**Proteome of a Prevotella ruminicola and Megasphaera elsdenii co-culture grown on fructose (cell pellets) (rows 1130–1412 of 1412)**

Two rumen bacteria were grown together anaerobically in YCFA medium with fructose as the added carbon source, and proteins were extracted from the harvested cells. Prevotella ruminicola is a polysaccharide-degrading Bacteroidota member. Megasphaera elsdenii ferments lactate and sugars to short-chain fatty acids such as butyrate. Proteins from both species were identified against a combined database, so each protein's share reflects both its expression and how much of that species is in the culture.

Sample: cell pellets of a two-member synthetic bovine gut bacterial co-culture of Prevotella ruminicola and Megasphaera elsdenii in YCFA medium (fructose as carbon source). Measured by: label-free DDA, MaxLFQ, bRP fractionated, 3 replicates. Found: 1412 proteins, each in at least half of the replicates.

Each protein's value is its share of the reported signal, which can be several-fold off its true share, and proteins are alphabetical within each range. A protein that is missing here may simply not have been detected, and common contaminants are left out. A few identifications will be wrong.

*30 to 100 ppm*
id,protein,matched_species
AVO73485.1,tRNA (uridine(34)/cytosine(34)/5-carboxymethylaminomethyluridine(34)-2'-O)-methyltransferase TrmL,Megasphaera elsdenii
AVO73511.1,50S ribosomal protein L9,Megasphaera elsdenii
AVO73527.1,trpR protein,Megasphaera elsdenii
AVO73534.1,M18 family aminopeptidase,Megasphaera elsdenii
AVO73555.1,dihydrofolate reductase,Megasphaera elsdenii
AVO73592.1,"2-C-methyl-D-erythritol 2,4-cyclodiphosphate synthase",Megasphaera elsdenii
AVO73599.1,CRISPR system precrRNA processing endoribonuclease RAMP protein Cas6,Megasphaera elsdenii
AVO73603.1,type III-A CRISPR-associated protein Csm2,Megasphaera elsdenii
AVO73692.1,tRNA (adenosine(37)-N6)-threonylcarbamoyltransferase complex transferase subunit TsaD,Megasphaera elsdenii
AVO73695.1,bifunctional tRNA (adenosine(37)-N6)-threonylcarbamoyltransferase complex ATPase subunit type 1 TsaE/phosphotransferase,Megasphaera elsdenii
AVO73712.1,cytidine deaminase,Megasphaera elsdenii
AVO73713.1,5'/3'-nucleotidase SurE,Megasphaera elsdenii
AVO73724.1,HTH domain-containing protein,Megasphaera elsdenii
AVO73732.1,efflux RND transporter periplasmic adaptor subunit,Megasphaera elsdenii
AVO73772.1,DUF3084 domain-containing protein,Megasphaera elsdenii
AVO73775.1,LPS export ABC transporter periplasmic protein LptC,Megasphaera elsdenii
AVO73792.1,FAD-binding oxidoreductase,Megasphaera elsdenii
AVO73812.1,energy-coupling factor transporter ATPase,Megasphaera elsdenii
AVO73813.1,energy-coupling factor transporter ATPase,Megasphaera elsdenii
AVO73828.1,phosphatase,Megasphaera elsdenii
AVO73834.1,ferredoxin,Megasphaera elsdenii
AVO73841.1,RnfABCDGE type electron transport complex subunit D,Megasphaera elsdenii
AVO73864.1,hydroxyethylthiazole kinase,Megasphaera elsdenii
AVO73878.1,peptidoglycan editing factor PgeF,Megasphaera elsdenii
AVO73887.1,amino acid ABC transporter substrate-binding protein,Megasphaera elsdenii
AVO73893.1,polysaccharide deacetylase family protein,Megasphaera elsdenii
AVO73935.1,tryptophan synthase subunit alpha,Megasphaera elsdenii
AVO73936.1,tryptophan synthase subunit beta,Megasphaera elsdenii
AVO73995.1,dihydropteroate synthase,Megasphaera elsdenii
AVO74005.1,cysteine hydrolase,Megasphaera elsdenii
AVO74043.1,LysR family transcriptional regulator,Megasphaera elsdenii
AVO74054.1,HAD family phosphatase,Megasphaera elsdenii
AVO74058.1,hexokinase,Megasphaera elsdenii
AVO74066.1,thymidylate kinase,Megasphaera elsdenii
AVO74068.1,NUDIX hydrolase,Megasphaera elsdenii
AVO74109.1,aspartate ammonia-lyase,Megasphaera elsdenii
AVO74115.1,hydrogenase formation protein HypD,Megasphaera elsdenii
AVO74136.1,GNAT family N-acetyltransferase,Megasphaera elsdenii
AVO74141.1,recombination protein RecR,Megasphaera elsdenii
AVO74165.1,DNA polymerase III subunit beta,Megasphaera elsdenii
AVO74224.1,DUF2088 domain-containing protein,Megasphaera elsdenii
AVO74235.1,guanine deaminase,Megasphaera elsdenii
AVO74275.1,molybdopterin-binding protein,Megasphaera elsdenii
AVO74276.1,cyclic pyranopterin monophosphate synthase MoaC,Megasphaera elsdenii
AVO74312.1,radical SAM protein,Megasphaera elsdenii
AVO74326.1,NAD(P)/FAD-dependent oxidoreductase,Megasphaera elsdenii
AVO74345.1,LacI family transcriptional regulator,Megasphaera elsdenii
AVO74347.1,toxin-antitoxin system antitoxin subunit,Megasphaera elsdenii
AVO74352.1,NYN domain-containing protein,Megasphaera elsdenii
AVO74373.1,ABC transporter substrate-binding protein,Megasphaera elsdenii
AVO74409.1,fructose-bisphosphatase class III,Megasphaera elsdenii
AVO74456.1,protein tyrosine phosphatase,Megasphaera elsdenii
AVO74493.1,N-acetyl-gamma-glutamyl-phosphate reductase,Megasphaera elsdenii
AVO74499.1,methylenetetrahydrofolate reductase,Megasphaera elsdenii
AVO74515.1,L-sorbose 1-phosphate reductase,Megasphaera elsdenii
AVO74524.1,hypothetical protein C6362_06005,Megasphaera elsdenii
AVO74541.1,adenosylcobalamin-dependent ribonucleoside-diphosphate reductase,Megasphaera elsdenii
AVO74542.1,3-phosphoserine/phosphohydroxythreonine transaminase,Megasphaera elsdenii
AVO74580.1,(d)CMP kinase,Megasphaera elsdenii
AVO74589.1,nickel pincer cofactor biosynthesis protein LarB,Megasphaera elsdenii
AVO74594.1,homoserine dehydrogenase,Megasphaera elsdenii
AVO74603.1,3-deoxy-7-phosphoheptulonate synthase,Megasphaera elsdenii
AVO74606.1,hypothetical protein C6362_06515,Megasphaera elsdenii
AVO74652.1,ATP-dependent helicase,Megasphaera elsdenii
AVO74659.1,DUF1653 domain-containing protein,Megasphaera elsdenii
AVO74681.1,hemerythrin,Megasphaera elsdenii
AVO74690.1,hypothetical protein C6362_06980,Megasphaera elsdenii
AVO74746.1,hypothetical protein C6362_07290,Megasphaera elsdenii
AVO74758.1,signal peptidase I,Megasphaera elsdenii
AVO74765.1,GTP cyclohydrolase I FolE,Megasphaera elsdenii
AVO74788.1,undecaprenyldiphospho-muramoylpentapeptide beta-N-acetylglucosaminyltransferase,Megasphaera elsdenii
AVO74808.1,endopeptidase La,Megasphaera elsdenii
AVO74809.1,YihA family ribosome biogenesis GTP-binding protein,Megasphaera elsdenii
AVO74867.1,tRNA guanosine(34) transglycosylase Tgt,Megasphaera elsdenii
AVO74879.1,metal ABC transporter substrate-binding protein,Megasphaera elsdenii
AVO74881.1,pyrroline-5-carboxylate reductase,Megasphaera elsdenii
AVO74891.1,alpha/beta hydrolase,Megasphaera elsdenii
AVO74920.1,endonuclease MutS2,Megasphaera elsdenii
AVO74925.1,S-layer homology domain-containing protein,Megasphaera elsdenii
AVO74987.1,,Megasphaera elsdenii
AVO74999.1,thiamine phosphate synthase,Megasphaera elsdenii
AVO75002.1,holo-[acyl-carrier-protein] synthase,Megasphaera elsdenii
AVO75124.1,tRNA 2-thiouridine(34) synthase MnmA,Megasphaera elsdenii
AVO75128.1,hypothetical protein C6362_09385,Megasphaera elsdenii
AVO75142.1,hypothetical protein C6362_09455,Megasphaera elsdenii
AVO75174.1,XRE family transcriptional regulator,Megasphaera elsdenii
AVO75204.1,NAD-dependent DNA ligase LigA,Megasphaera elsdenii
AVO75225.1,hydroxymethylbilane synthase,Megasphaera elsdenii
AVO75266.1,NADP-specific glutamate dehydrogenase,Megasphaera elsdenii
AVO75281.1,polyphosphate kinase 1,Megasphaera elsdenii
AVO75302.1,glutamate racemase,Megasphaera elsdenii
AVO75314.1,type I-F CRISPR-associated endoribonuclease Cas6/Csy4,Megasphaera elsdenii
AVO75317.1,YicC family protein,Megasphaera elsdenii
AVO75332.1,bifunctional diaminohydroxyphosphoribosylaminopyrimidine deaminase/5-amino-6-(5-phosphoribosylamino)uracil reductase RibD,Megasphaera elsdenii
AVO75373.1,anaerobic sulfite reductase subunit AsrA,Megasphaera elsdenii
AVO75386.1,pyridoxamine 5-phosphate oxidase,Megasphaera elsdenii
AVO75390.1,ArsC family transcriptional regulator,Megasphaera elsdenii
AVO75483.1,septum formation inhibitor Maf,Megasphaera elsdenii
AVO75520.1,penicillin-binding protein 2,Megasphaera elsdenii
AVO75540.1,ribonuclease M5,Megasphaera elsdenii
CCC74417.1,hypothetical protein MELS_2200,Megasphaera elsdenii
CS5B02G496000.1,,
WP_013063038.1,O-acetylhomoserine aminocarboxypropyltransferase/cysteine synthase,
WP_013063096.1,TonB-dependent receptor,Prevotella ruminicola
WP_013063102.1,hypothetical protein,Prevotella ruminicola
WP_013063173.1,hypothetical protein,Prevotella ruminicola
WP_013063226.1,FAD-binding protein,Prevotella ruminicola
WP_013063234.1,F0F1 ATP synthase subunit gamma,
WP_013063306.1,diaminopimelate epimerase,Prevotella ruminicola
WP_013063313.1,hypothetical protein,Prevotella ruminicola
WP_013063324.1,TonB-dependent receptor,Prevotella ruminicola
WP_013063327.1,VWA domain-containing protein,Prevotella ruminicola
WP_013063368.1,GAF domain-containing protein,
WP_013063373.1,carbamoyl-phosphate synthase (glutamine-hydrolyzing) large subunit,Prevotella ruminicola
WP_013063379.1,phosphoglucosamine mutase,
WP_013063382.1,hybrid sensor histidine kinase/response regulator,
WP_013063420.1,Fe-S cluster assembly protein SufD,
WP_013063458.1,hypothetical protein,
WP_013063469.1,L-rhamnose isomerase,Prevotella ruminicola
WP_013063493.1,4-hydroxy-3-methylbut-2-enyl diphosphate reductase,
WP_013063507.1,beta-glycosidase,Prevotella ruminicola
WP_013063544.1,acetylglutamate kinase,Prevotella ruminicola
WP_013063546.1,ParB/RepB/Spo0J family partition protein,
WP_013063553.1,polysaccharide biosynthesis protein,Prevotella ruminicola
WP_013063718.1,hypothetical protein,
WP_013063729.1,glycoside hydrolase family 2 protein,Prevotella ruminicola
WP_013063758.1,glutamine synthetase,Prevotella ruminicola
WP_013063792.1,mannose-6-phosphate isomerase,
WP_013063814.1,carbon-nitrogen hydrolase,Prevotella ruminicola
WP_013063816.1,threonine synthase,Prevotella ruminicola
WP_013063830.1,GTP cyclohydrolase I FolE,
WP_013063841.1,F0F1 ATP synthase subunit alpha,
WP_013063869.1,MarR family transcriptional regulator,Prevotella ruminicola
WP_013063885.1,3'-5' exonuclease,Prevotella ruminicola
WP_013063905.1,peptidylprolyl isomerase,Prevotella ruminicola
WP_013063972.1,glycine cleavage system aminomethyltransferase GcvT,
WP_013063976.1,efflux RND transporter periplasmic adaptor subunit,Prevotella ruminicola
WP_013064036.1,SusD/RagB family nutrient-binding outer membrane lipoprotein,Prevotella ruminicola
WP_013064057.1,4Fe-4S binding protein,Prevotella ruminicola
WP_013064128.1,alpha-L-fucosidase,Prevotella ruminicola
WP_013064138.1,alpha-glucan family phosphorylase,Prevotella ruminicola
WP_013064139.1,phenylalanine--tRNA ligase subunit beta,Prevotella ruminicola
WP_013064142.1,NTP transferase domain-containing protein,Prevotella ruminicola
WP_013064169.1,pantoate--beta-alanine ligase,Prevotella ruminicola
WP_013064194.1,phosphomethylpyrimidine synthase ThiC,Prevotella ruminicola
WP_013064206.1,hypothetical protein,
WP_013064219.1,hypothetical protein,
WP_013064249.1,acetylornithine carbamoyltransferase,Prevotella ruminicola
WP_013064280.1,tagaturonate reductase,
WP_013064339.1,hypothetical protein,Prevotella ruminicola
WP_013064371.1,phenylalanine--tRNA ligase subunit alpha,
WP_013064375.1,hypothetical protein,Prevotella ruminicola
WP_013064398.1,zinc-binding alcohol dehydrogenase family protein,Prevotella ruminicola
WP_013064404.1,HD domain-containing protein,
WP_013064530.1,DUF177 domain-containing protein,
WP_013064579.1,TolC family protein,Prevotella ruminicola
WP_013064604.1,nucleotidyltransferase,Prevotella ruminicola
WP_013064617.1,peptide deformylase,
WP_013064653.1,lytic transglycosylase domain-containing protein,Prevotella ruminicola
WP_013064667.1,proline--tRNA ligase,
WP_013064720.1,butyrate kinase,
WP_013064748.1,type I DNA topoisomerase,
WP_013064752.1,"dTDP-4-dehydrorhamnose 3,5-epimerase",Prevotella ruminicola
WP_013064783.1,glycosyl hydrolase,Prevotella ruminicola
WP_013064825.1,UDP-3-O-(3-hydroxymyristoyl)glucosamine N-acyltransferase,
WP_013064828.1,cupin domain-containing protein,
WP_013064836.1,anaerobic ribonucleoside triphosphate reductase,Prevotella ruminicola
WP_013064857.1,imidazole glycerol phosphate synthase subunit HisH,Prevotella ruminicola
WP_013064883.1,S46 family peptidase,Prevotella ruminicola
WP_013064886.1,hypothetical protein,Prevotella ruminicola
WP_013064912.1,YhcH/YjgK/YiaL family protein,Prevotella ruminicola
WP_013064916.1,ATP-binding cassette domain-containing protein,
WP_013064951.1,UDP-N-acetylglucosamine 1-carboxyvinyltransferase,Prevotella ruminicola
WP_013065046.1,uridine kinase,
WP_013065058.1,cell division protein FtsA,
WP_013065081.1,response regulator transcription factor,
WP_013065219.1,lipoprotein,Prevotella ruminicola
WP_013065376.1,alpha/beta hydrolase,
WP_013065389.1,hypothetical protein,Prevotella ruminicola
WP_013065394.1,histidine acid phosphatase family protein,Prevotella ruminicola
WP_013065425.1,3-deoxy-manno-octulosonate cytidylyltransferase,
WP_013065474.1,peptidylprolyl isomerase,
WP_013065480.1,phosphatidylinositol-4-phosphate 5-kinase,
WP_013065489.1,tryptophan--tRNA ligase,Prevotella ruminicola
WP_013065540.1,S-ribosylhomocysteine lyase,
WP_013065552.1,hypothetical protein,Prevotella ruminicola
WP_013065554.1,arginine--tRNA ligase,
WP_013065628.1,chorismate synthase,Prevotella ruminicola
WP_013065680.1,TonB-dependent receptor,Prevotella ruminicola
WP_013065684.1,hypothetical protein,Prevotella ruminicola
WP_013065701.1,DUF4468 domain-containing protein,Prevotella ruminicola
WP_013065744.1,"arabinogalactan endo-1,4-beta-galactosidase",Prevotella ruminicola
WP_014015271.1,uracil-DNA glycosylase,Megasphaera elsdenii
WP_014015361.1,aminotransferase class I/II-fold pyridoxal phosphate-dependent enzyme,Megasphaera elsdenii
WP_028907269.1,alanine--tRNA ligase,
WP_028907714.1,PIN domain-containing protein,Prevotella ruminicola
WP_033151271.1,DUF4861 domain-containing protein,
WP_033151324.1,hypothetical protein,
WP_041385470.1,hypothetical protein,Prevotella ruminicola
WP_041385505.1,HD domain-containing protein,Prevotella ruminicola
WP_041385515.1,signal peptide peptidase SppA,Prevotella ruminicola
WP_041385551.1,hypothetical protein,Prevotella ruminicola
WP_041385584.1,dihydroorotate dehydrogenase electron transfer subunit,Prevotella ruminicola
WP_041385677.1,class I SAM-dependent rRNA methyltransferase,
WP_041385705.1,hypothetical protein,Prevotella ruminicola
WP_041385775.1,hypothetical protein,Prevotella ruminicola
WP_041385866.1,histidine phosphatase family protein,Prevotella ruminicola
WP_041385900.1,nucleoside triphosphate pyrophosphohydrolase,Prevotella ruminicola
WP_041386122.1,esterase,Prevotella ruminicola
WP_041386127.1,efflux RND transporter periplasmic adaptor subunit,Prevotella ruminicola
WP_041386154.1,DUF5110 domain-containing protein,Prevotella ruminicola
WP_041386157.1,DUF4923 family protein,
WP_041386202.1,glycoside hydrolase family 95 protein,Prevotella ruminicola
WP_041386208.1,glycoside hydrolase family 92 protein,Prevotella ruminicola
WP_041386364.1,hypothetical protein,Prevotella ruminicola
WP_041386410.1,DNA/RNA non-specific endonuclease,Prevotella ruminicola
WP_041386433.1,histidinol-phosphate aminotransferase family protein,Prevotella ruminicola
WP_041386435.1,tRNA (N6-isopentenyl adenosine(37)-C2)-methylthiotransferase MiaB,Prevotella ruminicola
WP_041386789.1,glycosyl hydrolase,Prevotella ruminicola
WP_049769121.1,RagB/SusD family nutrient uptake outer membrane protein,Prevotella ruminicola
WP_049769140.1,hypothetical protein,Prevotella ruminicola
WP_049769192.1,hypothetical protein,Prevotella ruminicola
WP_091861064.1,outer membrane protein assembly factor BamA,
WP_139208776.1,cupin domain-containing protein,
WP_139294854.1,hypothetical protein,
WP_143040058.1,alpha/beta hydrolase,Prevotella ruminicola
WP_143040085.1,DUF5110 domain-containing protein,Prevotella ruminicola
WP_143040090.1,beta-glucosidase,Prevotella ruminicola
WP_143040120.1,hypothetical protein,Prevotella ruminicola
WP_143040144.1,ribulose-phosphate 3-epimerase,Prevotella ruminicola

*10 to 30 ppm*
id,description,organism
AVO73582.1,DNA polymerase I,Megasphaera elsdenii
AVO74334.1,hydrolase,Megasphaera elsdenii
AVO74371.1,metal ABC transporter substrate-binding protein,Megasphaera elsdenii
AVO74498.1,ornithine decarboxylase,Megasphaera elsdenii
AVO74536.1,bifunctional pyr operon transcriptional regulator/uracil phosphoribosyltransferase PyrR,Megasphaera elsdenii
AVO74634.1,aminopeptidase P family protein,Megasphaera elsdenii
AVO74669.1,formate dehydrogenase,Megasphaera elsdenii
AVO74671.1,signal recognition particle protein,Megasphaera elsdenii
AVO74775.1,6-carboxytetrahydropterin synthase QueD,Megasphaera elsdenii
AVO74783.1,16S rRNA (cytosine(1402)-N(4))-methyltransferase RsmH,Megasphaera elsdenii
AVO74835.1,asparaginase,Megasphaera elsdenii
AVO74896.1,exonuclease SbcCD subunit D,Megasphaera elsdenii
AVO74935.1,nicotinate phosphoribosyltransferase,Megasphaera elsdenii
AVO75342.1,nucleotide sugar dehydrogenase,Megasphaera elsdenii
AVO75382.1,hypothetical protein C6362_10735,Megasphaera elsdenii
CS4A02G296100.1,,
WP_013063099.1,GntR family transcriptional regulator,
WP_013063137.1,dihydroorotase,Prevotella ruminicola
WP_013063168.1,gliding motility protein GldN,Prevotella ruminicola
WP_013063280.1,anaerobic ribonucleoside-triphosphate reductase,
WP_013063515.1,thymidylate synthase,
WP_013063536.1,serine acetyltransferase,
WP_013064063.1,lipoate--protein ligase family protein,
WP_013064111.1,fused gamma-glutamyl-gamma-aminobutyrate hydrolase/peptidase,
WP_013064282.1,thiol protease/hemagglutinin prtT,Prevotella ruminicola
WP_013064416.1,ParA family protein,Prevotella ruminicola
WP_013064432.1,cytidylate kinase-like family protein,Prevotella ruminicola
WP_013064462.1,bifunctional histidinol-phosphatase/imidazoleglycerol-phosphate dehydratase HisB,Prevotella ruminicola
WP_013064555.1,carboxylating nicotinate-nucleotide diphosphorylase,
WP_013065108.1,glycoside hydrolase family 2,Prevotella ruminicola
WP_013065449.1,FAD-dependent oxidoreductase,Prevotella ruminicola
WP_013065629.1,NADPH-dependent oxidoreductase,Prevotella ruminicola
WP_013065638.1,ribonuclease Z,Prevotella ruminicola
WP_014016325.1,TRAM domain-containing protein,Megasphaera elsdenii
WP_014016622.1,carbon-nitrogen hydrolase family protein,Megasphaera elsdenii
WP_027895258.1,helix-turn-helix domain-containing protein,Megasphaera elsdenii
WP_033149364.1,endoribonuclease L-PSP,
WP_041385469.1,ATP-dependent metallopeptidase FtsH/Yme1/Tma family protein,Prevotella ruminicola
WP_041385473.1,S9 family peptidase,Prevotella ruminicola
WP_041385522.1,hypothetical protein,Prevotella ruminicola
WP_041385890.1,leucine-rich repeat protein,Prevotella ruminicola
WP_041386015.1,hypothetical protein,Prevotella ruminicola
WP_041386107.1,nucleoside phosphorylase,Prevotella ruminicola
WP_041386363.1,type I pullulanase,Prevotella ruminicola
WP_041386729.1,alpha/beta hydrolase,Prevotella ruminicola
WP_049769092.1,hypothetical protein,Prevotella ruminicola
WP_074683860.1,hypothetical protein,Prevotella ruminicola
WP_074760320.1,hypothetical protein,Prevotella ruminicola
WP_080517204.1,family 43 glycosylhydrolase,Prevotella ruminicola
WP_143040127.1,beta-glucosidase,Prevotella ruminicola

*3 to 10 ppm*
id,description,matched_species
AVO74559.1,hypothetical protein C6362_06230,Megasphaera elsdenii
WP_013064255.1,peptidoglycan DD-metalloendopeptidase family protein,
WP_041386342.1,glycoside hydrolase family 92 protein,Prevotella ruminicola